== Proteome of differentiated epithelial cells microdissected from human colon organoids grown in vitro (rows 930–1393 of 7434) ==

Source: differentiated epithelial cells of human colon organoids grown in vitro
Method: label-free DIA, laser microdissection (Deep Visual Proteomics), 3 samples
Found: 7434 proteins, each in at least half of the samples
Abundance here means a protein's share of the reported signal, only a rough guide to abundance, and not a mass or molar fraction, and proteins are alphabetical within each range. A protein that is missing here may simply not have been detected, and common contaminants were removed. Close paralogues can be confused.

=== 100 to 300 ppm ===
AACS [Q86V21]
ABCD3 [P28288]
ABCE1 [P61221]
ABCF1 [Q8NE71]
ABRACL [Q9P1F3]
ACAA1 [P09110]
ACADM [P11310]
ACIN1 [Q9UKV3]
ACO1 [P21399]
ACOT1 [Q86TX2]
ACOX1 [Q15067]
ACSL1 [P33121]
ADSS2 [P30520]
AFG3L2 [Q9Y4W6]
AGPS [O00116]
AHSA1 [O95433]
AIMP1 [Q12904]
AKR7A3 [O95154]
ALDH3A2 [P51648]
ALDH6A1 [Q02252]
ANKS4B [Q8N8V4]
ANXA1 [P04083]
ANXA5 [P08758]
AP1G1 [O43747]
AP1M2 [Q9Y6Q5]
AP2A1 [O95782]
AP2B1 [P63010]
AP2M1 [Q96CW1]
AP2S1 [P53680]
APC2 [O95996]
APEH [P13798]
APMAP [Q9HDC9]
APOE [P02649]
ARF6 [P62330]
ARFGAP2 [Q8N6H7]
ARFGEF1 [Q9Y6D6]
ARFIP1 [P53367]
ARGLU1 [Q9NWB6]
ARHGAP1 [Q07960]
ARPC1A [Q92747]
ASPH [Q12797]
ATAD3A [Q9NVI7]
ATP1B3 [P54709]
ATP5F1EP2 [Q5VTU8]
ATP6V0D1 [P61421]
ATXN2L [Q8WWM7]
BAG6 [P46379]
BCKDHA [P12694]
BCLAF1 [Q9NYF8]
BDH1 [Q02338]
BLVRB [P30043]
BPNT1 [O95861]
BROX [Q5VW32]
BUB3 [O43684]
CACYBP [Q9HB71]
CALML4 [Q96GE6]
CAPN2 [P17655]
CAVIN2 [O95810]
CBX3 [Q13185]
CC2D1A [Q6P1N0]
CCAR1 [Q8IX12]
CCAR2 [Q8N163]
CCDC18 [Q5T9S5]
CCT6B [Q92526]
CD2AP [Q9Y5K6]
CDHR2 [Q9BYE9]
CDV3 [Q9UKY7]
CEP350 [Q5VT06]
CES2 [O00748]
CGN [Q9P2M7]
CHMP2A [O43633]
CHMP2B [Q9UQN3]
CHPF [Q8IZ52]
CISD2 [Q8N5K1]
CLPP [Q16740]
CLTB [P09497]
CMC1 [Q7Z7K0]
CNP [P09543]
CNPY2 [Q9Y2B0]
COA3 [Q9Y2R0]
COL17A1 [Q9UMD9]
COLGALT1 [Q8NBJ5]
COMT [P21964]
COPE [O14579]
COPZ1 [P61923]
COX6B1 [P14854]
CPNE1 [Q99829]
CPT2 [P23786]
CRIP1 [P50238]
CRKL [P46109]
CRYL1 [Q9Y2S2]
CSDE1 [O75534]
CSRP1 [P21291]
CST3 [P01034]
CSTF2 [P33240]
CTBP1 [Q13363]
CYB5A [P00167]
CYB5R3 [P00387]
CYFIP1 [Q7L576]
DAZAP1 [Q96EP5]
DCTPP1 [Q9H773]
DDX21 [Q9NR30]
DDX42 [Q86XP3]
DDX46 [Q7L014]
DENND4C [Q5VZ89]
DHRS1 [Q96LJ7]
DHRS7 [Q9Y394]
DLG1 [Q12959]
DMXL1 [Q9Y485]
DNAJA2 [O60884]
DNAJC3 [Q13217]
DNPEP [Q9ULA0]
DYNC1LI2 [O43237]
EDF1 [O60869]
EFTUD2 [Q15029]
EHD1 [Q9H4M9]
EHD4 [Q9H223]
EIF1 [P41567]
EIF3F [O00303]
EIF3G [O75821]
EIF3H [O15372]
EIF3J [O75822]
EIF3K [Q9UBQ5]
EIF4G2 [P78344]
EMD [P50402]
EML2 [O95834]
EPHX2 [P34913]
ERGIC1 [Q969X5]
ERLIN1 [O75477]
ERMP1 [Q7Z2K6]
ERP29 [P30040]
ESRP1 [Q6NXG1]
ESYT1 [Q9BSJ8]
ETF1 [P62495]
F11R [Q9Y624]
FAF2 [Q96CS3]
FAM120A [Q9NZB2]
FAM98B [Q52LJ0]
FARSA [Q9Y285]
FARSB [Q9NSD9]
FBLL1 [A6NHQ2]
FBP1 [P09467]
FEN1 [P39748]
FERMT1 [Q9BQL6]
FHL2 [Q14192]
FKBP2 [P26885]
FKBP3 [Q00688]
FLII [Q13045]
FLNC [Q14315]
FMC1 [Q96HJ9]
FXR1 [P51114]
G3BP2 [Q9UN86]
G6PD [P11413]
GALE [Q14376]
GALK1 [P51570]
GALNT7 [Q86SF2]
GBE1 [Q04446]
GDF15 [Q99988]
GFM1 [Q96RP9]
GLG1 [Q92896]
GLOD4 [Q9HC38]
GMPPB [Q9Y5P6]
GNA11 [P29992]
GNG5 [P63218]
GOLM1 [Q8NBJ4]
GORASP2 [Q9H8Y8]
GPD1L [Q8N335]
GPD2 [P43304]
GPHN [Q9NQX3]
GPX1 [P07203]
GRB2 [P62993]
GRHPR [Q9UBQ7]
GRPEL1 [Q9HAV7]
GSS [P48637]
HARS1 [P12081]
HEPH [Q9BQS7]
HIBCH [Q6NVY1]
HINT2 [Q9BX68]
HMGB3 [O15347]
HMGN1 [P05114]
HNF4A [P41235]
HNRNPA0 [Q13151]
HNRNPH2 [P55795]
HPRT1 [P00492]
HSDL2 [Q6YN16]
HSPG2 [P98160]
HSPH1 [Q92598]
HTRA2 [O43464]
HUWE1 [Q7Z6Z7]
IDE [P14735]
IDH3A [P50213]
IDI1 [Q13907]
IGBP1 [P78318]
IGF2BP2 [Q9Y6M1]
IGF2R [P11717]
IL16 [Q14005]
INF2 [Q27J81]
ISOC1 [Q96CN7]
ITGA3 [P26006]
JPT1 [Q9UK76]
JPT2 [Q9H910]
KLC4 [Q9NSK0]
KPNA4 [O00629]
KRAS [P01116]
KTN1 [Q86UP2]
LANCL1 [O43813]
LDHAL6B [Q9BYZ2]
LEMD2 [Q8NC56]
LPP [Q93052]
LRBA [P50851]
LRP1 [Q07954]
LRRC47 [Q8N1G4]
LRRFIP1 [Q32MZ4]
LSM3 [P62310]
LSM6 [P62312]
LSM8 [O95777]
LTA4H [P09960]
LYN [P07948]
LYPLA1 [O75608]
LYPLA2 [O95372]
M6PR [P20645]
MAL2 [Q969L2]
MAP7 [Q14244]
MAPK13 [O15264]
MAPRE2 [Q15555]
MAT2B [Q9NZL9]
MCM4 [P33991]
MCM6 [Q14566]
ME2 [P23368]
MEMO1 [Q9Y316]
MMUT [P22033]
MOGS [Q13724]
MRPS27 [Q92552]
MRPS34 [P82930]
MSMO1 [Q15800]
MTCH2 [Q9Y6C9]
MTDH [Q86UE4]
MTPN [P58546]
MUC17 [Q685J3]
MUC5AC [P98088]
MYDGF [Q969H8]
MYO18A [Q92614]
MYO1A [Q9UBC5]
MYO1B [O43795]
MYO6 [Q9UM54]
MYO7B [Q6PIF6]
MYOF [Q9NZM1]
NAA15 [Q9BXJ9]
NAP1L1 [P55209]
NAPA [P54920]
NCLN [Q969V3]
NDRG2 [Q9UN36]
NDUFA10 [O95299]
NDUFA2 [O43678]
NDUFA8 [P51970]
NDUFB10 [O96000]
NDUFB4 [O95168]
NDUFB8 [O95169]
NDUFB9 [Q9Y6M9]
NDUFS3 [O75489]
NDUFS8 [O00217]
NDUFV1 [P49821]
NDUFV3 [P56181]
NHSL3 [Q9P206]
NIT2 [Q9NQR4]
NNT [Q13423]
NOLC1 [Q14978]
NOMO1 [Q15155]
NOP58 [Q9Y2X3]
NPLOC4 [Q8TAT6]
NUCKS1 [Q9H1E3]
NUDC [Q9Y266]
NUDT21 [O43809]
NUMA1 [Q14980]
NUP205 [Q92621]
OCIAD1 [Q9NX40]
OGN [P20774]
OLA1 [Q9NTK5]
OSBP [P22059]
PADI2 [Q9Y2J8]
PAFAH1B2 [P68402]
PAFAH1B3 [Q15102]
PAK2 [Q13177]
PAPSS1 [O43252]
PARP4 [Q9UKK3]
PCCA [P05165]
PCCB [P05166]
PCNA [P12004]
PCYT2 [Q99447]
PDCD10 [Q9BUL8]
PDIA5 [Q14554]
PDLIM5 [Q96HC4]
PFDN2 [Q9UHV9]
PGAM5 [Q96HS1]
PGRMC2 [O15173]
PICALM [Q13492]
PITRM1 [Q5JRX3]
PLCB3 [Q01970]
PLCH1 [Q4KWH8]
PLOD1 [Q02809]
PLOD2 [O00469]
PLXNB2 [O15031]
PMM2 [O15305]
PNP [P00491]
PNPT1 [Q8TCS8]
POLD1 [P28340]
PPID [Q08752]
PPM1G [O15355]
PPP1CB [P62140]
PPP1R7 [Q15435]
PPP2R2A [P63151]
PPP6R2 [O75170]
PRDM2 [Q13029]
PRKAA1 [Q13131]
PRMT1 [Q99873]
PROS1 [P07225]
PRPF40A [O75400]
PRPF6 [O94906]
PRPSAP2 [O60256]
PRXL2A [Q9BRX8]
PSAT1 [Q9Y617]
PSMB5 [P28074]
PSMD12 [O00232]
PSMD4 [P55036]
PSMD5 [Q16401]
PSMD6 [Q15008]
PSMD8 [P48556]
PTBP3 [O95758]
PUF60 [Q9UHX1]
PYCARD [Q9ULZ3]
PYCR1 [P32322]
RAB14 [P61106]
RAB25 [P57735]
RAB5B [P61020]
RABL6 [Q3YEC7]
RALA [P11233]
RBM25 [P49756]
RCC2 [Q9P258]
RDH11 [Q8TC12]
REEP5 [Q00765]
RETREG3 [Q86VR2]
RETSAT [Q6NUM9]
REV3L [O60673]
RNF39 [Q9H2S5]
RNPS1 [Q15287]
RPL32 [P62910]
RPL36AL [Q969Q0]
RPS23 [P62266]
RPS27 [P42677]
RPS27L [Q71UM5]
RPS28 [P62857]
RPS6KA3 [P51812]
RRS1 [Q15050]
RTN3 [O95197]
S100A16 [Q96FQ6]
SAMM50 [Q9Y512]
SAR1A [Q9NR31]
SARS2 [Q9NP81]
SBDS [Q9Y3A5]
SC5D [O75845]
SCARB2 [Q14108]
SCIN [Q9Y6U3]
SDC1 [P18827]
SEC11A [P67812]
SEC22B [O75396]
SEC23IP [Q9Y6Y8]
SEC24A [O95486]
SEPTIN11 [Q9NVA2]
SEPTIN7 [Q16181]
SEPTIN9 [Q9UHD8]
SERPINB5 [P36952]
SF1 [Q15637]
SF3A1 [Q15459]
SF3A3 [Q12874]
SF3B3 [Q15393]
SFXN1 [Q9H9B4]
SH3GL1 [Q99961]
SH3KBP1 [Q96B97]
SIPA1 [Q96FS4]
SKP1 [P63208]
SLC25A13 [Q9UJS0]
SLC2A1 [P11166]
SLK [Q9H2G2]
SMC4 [Q9NTJ3]
SMS [P52788]
SMU1 [Q2TAY7]
SNRNP200 [O75643]
SNRNP40 [Q96DI7]
SNRPF [P62306]
SNX2 [O60749]
SON [P18583]
SPAG9 [O60271]
SPCS1 [Q9Y6A9]
SPCS3 [P61009]
SPTLC1 [O15269]
SRC [P12931]
SRP14 [P37108]
SRP68 [Q9UHB9]
SRSF11 [Q05519]
SRSF4 [Q08170]
SSRP1 [Q08945]
ST14 [Q9Y5Y6]
STARD10 [Q9Y365]
STBD1 [O95210]
STRAP [Q9Y3F4]
STT3B [Q8TCJ2]
STX7 [O15400]
SUCLA2 [Q9P2R7]
SUGT1 [Q9Y2Z0]
SUPT16H [Q9Y5B9]
SYAP1 [Q96A49]
SYNE1 [Q8NF91]
SYPL1 [Q16563]
TAPBP [O15533]
TAX1BP3 [O14907]
TES [Q9UGI8]
TFAM [Q00059]
TFRC [P02786]
THADA [Q6YHU6]
THBS4 [P35443]
TICAM2 [Q86XR7]
TIMM44 [O43615]
TM9SF3 [Q9HD45]
TMCO1 [Q9UM00]
TMOD3 [Q9NYL9]
TNPO1 [Q92973]
TOMM70 [O94826]
TOR4A [Q9NXH8]
TPD52 [P55327]
TPR [P12270]
TRA2A [Q13595]
TRIM25 [Q14258]
TRMT10C [Q7L0Y3]
TRPM4 [Q8TD43]
TSG101 [Q99816]
TSTD1 [Q8NFU3]
TTC38 [Q5R3I4]
TXNL1 [O43396]
UBE2D3 [P61077]
UBE2I [P63279]
UBE2M [P61081]
UBQLN1 [Q9UMX0]
UBR4 [Q5T4S7]
UCHL3 [P15374]
UFL1 [O94874]
UFM1 [P61960]
UPF1 [Q92900]
UQCRB [P14927]
USH1C [Q9Y6N9]
USP5 [P45974]
USP7 [Q93009]
VAPB [O95292]
VASP [P50552]
VAT1 [Q99536]
VDAC3 [Q9Y277]
VPS29 [Q9UBQ0]
WASF2 [Q9Y6W5]
WDR77 [Q9BQA1]
XPNPEP1 [Q9NQW7]
XPO1 [O14980]
XRN2 [Q9H0D6]
YARS2 [Q9Y2Z4]
ZC3HAV1 [Q7Z2W4]
ZYX [Q15942]